## PPAN – Peter pan homolog, Chlorocebus sabaeus

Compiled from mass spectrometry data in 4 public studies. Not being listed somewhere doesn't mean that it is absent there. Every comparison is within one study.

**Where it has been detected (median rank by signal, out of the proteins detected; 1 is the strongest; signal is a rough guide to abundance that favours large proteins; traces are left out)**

- Vero E6 cells [#2100 of 6100 (1 study)]
- Vero E6 cells (Chlorocebus sabaeus with Severe acute respiratory syndrome coronavirus 2) [#2100 of 4400 (3 studies, 1200 to 2100)]
- COS-7 cells [#2900 of 7900 (1 study)]